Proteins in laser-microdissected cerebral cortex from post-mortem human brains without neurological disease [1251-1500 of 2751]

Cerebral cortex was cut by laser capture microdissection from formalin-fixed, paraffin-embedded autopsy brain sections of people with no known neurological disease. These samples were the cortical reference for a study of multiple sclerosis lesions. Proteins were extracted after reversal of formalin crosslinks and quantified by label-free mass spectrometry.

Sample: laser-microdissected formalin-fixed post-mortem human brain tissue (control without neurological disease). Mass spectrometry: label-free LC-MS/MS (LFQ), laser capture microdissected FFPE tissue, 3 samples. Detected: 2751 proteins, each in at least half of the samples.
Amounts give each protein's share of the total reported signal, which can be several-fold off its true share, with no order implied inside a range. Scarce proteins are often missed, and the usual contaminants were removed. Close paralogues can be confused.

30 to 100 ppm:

| gene name | description |
| --- | --- |
| ABHD10 | Palmitoyl-protein thioesterase ABHD10, mitochondrial |
| ABLIM1 | Actin-binding LIM protein 1 |
| ABLIM2 | Actin-binding LIM protein 2 |
| ACADS | Short-chain specific acyl-CoA dehydrogenase, mitochondrial |
| ACADSB | Short/branched chain specific acyl-CoA dehydrogenase, mitochondrial |
| ACADVL | Very long-chain specific acyl-CoA dehydrogenase, mitochondrial |
| ACSL6 | Long-chain-fatty-acid--CoA ligase 6 |
| ACTR1B | Beta-centractin |
| ACTR3B | Actin-related protein 3B |
| ADAP1 | Arf-GAP with dual PH domain-containing protein 1 |
| AGAP2 | Arf-GAP with GTPase, ANK repeat and PH domain-containing protein 2 |
| AGL | Glycogen debranching enzyme |
| AKR1C3 | Aldo-keto reductase family 1 member C3 |
| ALCAM | CD166 antigen |
| APOD | Apolipoprotein D |
| APOL2 | Apolipoprotein L2 |
| APP | Amyloid-beta precursor protein |
| APRT | Adenine phosphoribosyltransferase |
| ARMC10 | Armadillo repeat-containing protein 10 |
| ARPP19 | cAMP-regulated phosphoprotein 19 |
| ASNS | Asparagine synthetase [glutamine-hydrolyzing] |
| AVL9 | Late secretory pathway protein AVL9 homolog |
| BCAP31 | B-cell receptor-associated protein 31 |
| BDH2 | Dehydrogenase/reductase SDR family member 6 |
| BRSK2 | Serine/threonine-protein kinase BRSK2 |
| CAMKK1 | Calcium/calmodulin-dependent protein kinase kinase 1 |
| CAMSAP3 | Calmodulin-regulated spectrin-associated protein 3 |
| CAPNS1 | Calpain small subunit 1 |
| CASK | Peripheral plasma membrane protein CASK |
| CCK | Cholecystokinin |
| CEP170B | Centrosomal protein of 170 kDa protein B |
| CHMP4B | Charged multivesicular body protein 4b |
| CIT | Citron Rho-interacting kinase |
| CKAP4 | Cytoskeleton-associated protein 4 |
| CLVS2 | Clavesin-2 |
| CNTN2 | Contactin-2 |
| COA3 | Cytochrome c oxidase assembly factor 3 homolog, mitochondrial |
| COL12A1 | Collagen alpha-1(XII) chain |
| COPS6 | COP9 signalosome complex subunit 6 |
| COPS8 | COP9 signalosome complex subunit 8 |
| CORO1B | Coronin-1B |
| COX7A2L | Cytochrome c oxidase subunit 7A2-like, mitochondrial |
| CPNE3 | Copine-3 |
| CRK | Adapter molecule crk |
| CUL2 | Cullin-2 |
| CUL3 | Cullin-3 |
| CYFIP1 | Cytoplasmic FMR1-interacting protein 1 |
| DBNL | Drebrin-like protein |
| DDX3X/DDX3Y | ATP-dependent RNA helicase DDX3X |
| DGLUCY | D-glutamate cyclase, mitochondrial |
| DIABLO | Diablo IAP-binding mitochondrial protein |
| DIRAS1 | GTP-binding protein Di-Ras1 |
| DLG1 | Disks large homolog 1 |
| DNAJB4 | DnaJ homolog subfamily B member 4 |
| DNAJC5 | DnaJ homolog subfamily C member 5 |
| DSP | Desmoplakin |
| DYNC1LI2 | Cytoplasmic dynein 1 light intermediate chain 2 |
| EEA1 | Early endosome antigen 1 |
| EIF2S3/EIF2S3B | Eukaryotic translation initiation factor 2 subunit 3 |
| EIF5 | Eukaryotic translation initiation factor 5 |
| ELAVL1 | ELAV-like protein 1 |
| ELOC | Elongin-C |
| EPRS1 | Bifunctional glutamate/proline--tRNA ligase |
| EPS15L1 | Epidermal growth factor receptor substrate 15-like 1 |
| ERP29 | Endoplasmic reticulum resident protein 29 |
| EXOC3 | Exocyst complex component 3 |
| FAHD1 | Oxaloacetate tautomerase FAHD1, mitochondrial |
| FAHD2A/FAHD2B | Oxaloacetate tautomerase FAHD2A, mitochondrial |
| FAM120A | Constitutive coactivator of PPAR-gamma-like protein 1 |
| FAM81A | Protein FAM81A |
| FGA | Fibrinogen alpha chain |
| FGF1 | Fibroblast growth factor 1 |
| FGG | Fibrinogen gamma chain |
| FIS1 | Mitochondrial fission 1 protein |
| FKBP8 | Peptidyl-prolyl cis-trans isomerase FKBP8 |
| G3BP2 | Ras GTPase-activating protein-binding protein 2 |
| GABBR2 | Gamma-aminobutyric acid type B receptor subunit 2 |
| GABRA1 | Gamma-aminobutyric acid receptor subunit alpha-1 |
| GAS7 | Growth arrest-specific protein 7 |
| GNPDA1 | Glucosamine-6-phosphate deaminase 1 |
| GPRIN1 | G protein-regulated inducer of neurite outgrowth 1 |
| GPT | Alanine aminotransferase 1 |
| GRK2 | Beta-adrenergic receptor kinase 1 |
| GRM2 | Metabotropic glutamate receptor 2 |
| GSK3B | Glycogen synthase kinase-3 beta |
| HARS1 | Histidine--tRNA ligase, cytoplasmic |
| HGS | Hepatocyte growth factor-regulated tyrosine kinase substrate |
| HIBCH | 3-hydroxyisobutyryl-CoA hydrolase, mitochondrial |
| HINT3 | Adenosine 5'-monophosphoramidase HINT3 |
| HNRNPL | Heterogeneous nuclear ribonucleoprotein L |
| HSPG2 | Basement membrane-specific heparan sulfate proteoglycan core protein |
| HTT | Huntingtin |
| IARS1 | Isoleucine--tRNA ligase, cytoplasmic |
| IPO7 | Importin-7 |
| IRGQ | Immunity-related GTPase family Q protein |
| KCNA2/KCNA3 | Potassium voltage-gated channel subfamily A member 2 |
| KCTD12 | BTB/POZ domain-containing protein KCTD12 |
| KHDRBS1 | KH domain-containing, RNA-binding, signal transduction-associated protein 1 |
| KHSRP | Far upstream element-binding protein 2 |
| KIF1A | Kinesin-like protein KIF1A |
| KLC1 | Kinesin light chain 1 |
| KPNA3/KPNA4 | Importin subunit alpha-4 |
| LAMP2 | Lysosome-associated membrane glycoprotein 2 |
| LARS1 | Leucine--tRNA ligase, cytoplasmic |
| LGALS3 | Galectin-3 |
| LGALSL | Galectin-related protein |
| LMO7 | LIM domain only protein 7 |
| LRRC57 | Leucine-rich repeat-containing protein 57 |
| LYRM4 | LYR motif-containing protein 4 |
| MAP1S | Microtubule-associated protein 1S |
| MAP2K2 | Dual specificity mitogen-activated protein kinase kinase 2 |
| MAP7D1 | MAP7 domain-containing protein 1 |
| MARS1 | Methionine--tRNA ligase, cytoplasmic |
| MCCC2 | Methylcrotonoyl-CoA carboxylase beta chain, mitochondrial |
| MCU | Calcium uniporter protein, mitochondrial |
| MFF | Mitochondrial fission factor |
| MLC1 | Membrane protein MLC1 |
| MPI | Mannose-6-phosphate isomerase |
| MT-ND5 | NADH-ubiquinone oxidoreductase chain 5 |
| MTCL3 | Microtubule cross-linking factor 3 |
| MYL12A/MYL12B | Myosin regulatory light chain 12A |
| MYLK | Myosin light chain kinase, smooth muscle |
| NACA | Nascent polypeptide-associated complex subunit alpha, muscle-specific form |
| NADK2 | NAD kinase 2, mitochondrial |
| NARS1 | Asparagine--tRNA ligase, cytoplasmic |
| NCALD | Neurocalcin-delta |
| NCKIPSD | NCK-interacting protein with SH3 domain |
| NDRG1 | Protein NDRG1 |
| NDRG3 | Protein NDRG3 |
| NDUFB8 | NADH dehydrogenase [ubiquinone] 1 beta subcomplex subunit 8, mitochondrial |
| NIT1 | Deaminated glutathione amidase |
| NME3 | Nucleoside diphosphate kinase 3 |
| NPTXR | Neuronal pentraxin receptor |
| NQO2 | Ribosyldihydronicotinamide dehydrogenase [quinone] |
| NRBP1 | Nuclear receptor-binding protein |
| NRXN1 | Neurexin-1 |
| NUDC | Nuclear migration protein nudC |
| NUMBL | Numb-like protein |
| OLFM1 | Noelin |
| OPALIN | Opalin |
| P4HB | Protein disulfide-isomerase |
| PACS1 | Phosphofurin acidic cluster sorting protein 1 |
| PAK3 | Serine/threonine-protein kinase PAK 3 |
| PCCB | Propionyl-CoA carboxylase beta chain, mitochondrial |
| PDE1A | Dual specificity calcium/calmodulin-dependent 3',5'-cyclic nucleotide phosphodiesterase 1A |
| PDK2 | [Pyruvate dehydrogenase (acetyl-transferring)] kinase isozyme 2, mitochondrial |
| PEX5L | PEX5-related protein |
| PFDN2 | Prefoldin subunit 2 |
| PFDN6 | Prefoldin subunit 6 |
| PGP | Glycerol-3-phosphate phosphatase |
| PGRMC2 | Membrane-associated progesterone receptor component 2 |
| PHPT1 | 14 kDa phosphohistidine phosphatase |
| PLPBP | Pyridoxal phosphate homeostasis protein |
| PMP2 | Myelin P2 protein |
| PNPO | Pyridoxine-5'-phosphate oxidase |
| PPM1F | Protein phosphatase 1F |
| PPP1R2B/PPP1R2 | Protein phosphatase inhibitor 2 family member B |
| PPP1R9B | Neurabin-2 |
| PREP | Prolyl endopeptidase |
| PRKAR1A | cAMP-dependent protein kinase type I-alpha regulatory subunit |
| PRKRA | Interferon-inducible double-stranded RNA-dependent protein kinase activator A |
| PRR36 | Proline-rich protein 36 |
| PSIP1 | PC4 and SFRS1-interacting protein |
| PSMA2 | Proteasome subunit alpha type-2 |
| PSMA3 | Proteasome subunit alpha type-3 |
| PSMC3 | 26S proteasome regulatory subunit 6A |
| PSMC4 | 26S proteasome regulatory subunit 6B |
| PSMC6 | 26S proteasome regulatory subunit 10B |
| PSMD13 | 26S proteasome non-ATPase regulatory subunit 13 |
| PSMD3 | 26S proteasome non-ATPase regulatory subunit 3 |
| PSMD7 | 26S proteasome non-ATPase regulatory subunit 7 |
| PSMF1 | Proteasome inhibitor PI31 subunit |
| PTGES2 | Prostaglandin E synthase 2 |
| PTPRN | Receptor-type tyrosine-protein phosphatase-like N |
| RAB27B | Ras-related protein Rab-27B |
| RAB8A | Ras-related protein Rab-8A |
| RAB8B | Ras-related protein Rab-8B |
| RABGGTA | Geranylgeranyl transferase type-2 subunit alpha |
| RANBP1 | Ran-specific GTPase-activating protein |
| RAP2B | Ras-related protein Rap-2b |
| RARS1 | Arginine--tRNA ligase, cytoplasmic |
| RCN2 | Reticulocalbin-2 |
| RDH11 | Retinol dehydrogenase 11 |
| RDX | Radixin |
| RHOT1 | Mitochondrial Rho GTPase 1 |
| RMDN3 | Regulator of microtubule dynamics protein 3 |
| RPL13A | Large ribosomal subunit protein uL13 |
| RPL30 | Large ribosomal subunit protein eL30 |
| RPL35A | Large ribosomal subunit protein eL33 |
| RPL36 | Large ribosomal subunit protein eL36 |
| RPL9 | Large ribosomal subunit protein uL6 |
| RPS27 | Small ribosomal subunit protein eS27 |
| RPS5 | Small ribosomal subunit protein uS7 |
| RRAS2 | Ras-related protein R-Ras2 |
| RUVBL1 | RuvB-like 1 |
| RUVBL2 | RuvB-like 2 |
| RYR2 | Ryanodine receptor 2 |
| SACM1L | Phosphatidylinositol-3-phosphatase SAC1 |
| SBF1 | Myotubularin-related protein 5 |
| SCAMP1 | Secretory carrier-associated membrane protein 1 |
| SCARB2 | Lysosome membrane protein 2 |
| SDR39U1 | Epimerase family protein SDR39U1 |
| SEC22B | Vesicle-trafficking protein SEC22b |
| SERPINB6 | Serpin B6 |
| SFXN5 | Sideroflexin-5 |
| SGTA | Small glutamine-rich tetratricopeptide repeat-containing protein alpha |
| SHANK3 | SH3 and multiple ankyrin repeat domains protein 3 |
| SHMT2 | Serine hydroxymethyltransferase, mitochondrial |
| SLC24A2 | Sodium/potassium/calcium exchanger 2 |
| SLC25A13 | Electrogenic aspartate/glutamate antiporter SLC25A13, mitochondrial |
| SLC32A1 | Vesicular inhibitory amino acid transporter |
| SLC6A17 | Sodium-dependent neutral amino acid transporter SLC6A17 |
| SLC7A5 | Large neutral amino acids transporter small subunit 1 |
| SMAP1 | Stromal membrane-associated protein 1 |
| SNRPG/SNRPGP15 | Small nuclear ribonucleoprotein G |
| SNX4 | Sorting nexin-4 |
| SORBS2 | Sorbin and SH3 domain-containing protein 2 |
| SORD | Sorbitol dehydrogenase |
| SRSF1 | Serine/arginine-rich splicing factor 1 |
| SRSF4/SRSF6/SRSF5 | Serine/arginine-rich splicing factor 4 |
| STRAP | Serine-threonine kinase receptor-associated protein |
| SYNJ2 | Synaptojanin-2 |
| SYT7 | Synaptotagmin-7 |
| TARDBP | TAR DNA-binding protein 43 |
| TARS1 | Threonine--tRNA ligase 1, cytoplasmic |
| TBC1D24 | TBC1 domain family member 24 |
| TIMM9 | Mitochondrial import inner membrane translocase subunit Tim9 |
| TMEM109 | Voltage-gated monoatomic cation channel TMEM109 |
| TMEM163 | Transmembrane protein 163 |
| TMEM65 | Transmembrane protein 65 |
| TMT1A | Thiol S-methyltransferase TMT1A |
| TMX4 | Thioredoxin-related transmembrane protein 4 |
| TOMM20 | Mitochondrial import receptor subunit TOM20 homolog |
| TRAPPC3 | Trafficking protein particle complex subunit 3 |
| TRIM3 | Tripartite motif-containing protein 3 |
| TSN | Translin |
| UBE2L3/UBE2L5 | Ubiquitin-conjugating enzyme E2 L3 |
| UBE2O | (E3-independent) E2 ubiquitin-conjugating enzyme |
| UBQLN2 | Ubiquilin-2 |
| UFM1 | Ubiquitin-fold modifier 1 |
| UQCR10 | Cytochrome b-c1 complex subunit 9 |
| USO1 | General vesicular transport factor p115 |
| VARS1 | Valine--tRNA ligase |
| VPS26A | Vacuolar protein sorting-associated protein 26A |
| VPS4A | Vacuolar protein sorting-associated protein 4A |
| WDFY1 | WD repeat and FYVE domain-containing protein 1 |
| WDR47 | WD repeat-containing protein 47 |
| XPNPEP1 | Xaa-Pro aminopeptidase 1 |
| XPO1 | Exportin-1 |
| XRCC6 | X-ray repair cross-complementing protein 6 |